== Thrombospondin type-1 domain-containing protein 7A (Thsd7a) in Rattus norvegicus ==

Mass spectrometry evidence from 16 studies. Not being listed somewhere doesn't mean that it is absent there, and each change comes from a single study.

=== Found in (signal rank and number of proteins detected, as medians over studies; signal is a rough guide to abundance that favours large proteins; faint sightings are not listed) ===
  glomerulus — no. 1100 of 6200 (1 study)
  neurointermediate lobe of pituitary — no. 2300 of 7400 (2 studies, 1600 to 2900)
  frontal cortex — no. 2300 of 6700 (1 study)
  medial amygdala — no. 2100 of 4500 (1 study)
  hippocampus — no. 2600 of 5600 (5 studies, 2200 to 3200)
  medial prefrontal cortex — no. 2500 of 4500 (1 study)
  spinal cord — no. 3100 of 6900 (2 studies, 2600 to 3600)
  trigeminal ganglion — no. 3100 of 4800 (1 study)
  kidney tubules — no. 3500 of 5900 (1 study)
  nucleus accumbens — no. 3600 of 5900 (2 studies, 2600 to 4700)

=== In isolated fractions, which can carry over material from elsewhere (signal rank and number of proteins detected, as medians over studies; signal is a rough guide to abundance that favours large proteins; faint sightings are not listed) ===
  cortical neurons, cell surface — no. 140 of 830 (1 study)
  frontal cortex, synaptosomes — no. 1800 of 6700 (1 study)

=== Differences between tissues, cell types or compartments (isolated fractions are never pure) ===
  defect callus with scaffold vs contralateral bone, non-diabetic rats, 21 days, in femoral bone tissue of rats: 2.9x lower (n=4)
  defect callus with scaffold vs contralateral bone, diabetic rats, 21 days, in femoral bone tissue of rats: 2.2x lower (n=4)
  tubules vs glomeruli, after ex vivo perifusion, in Rattus norvegicus: 12x lower (n=3)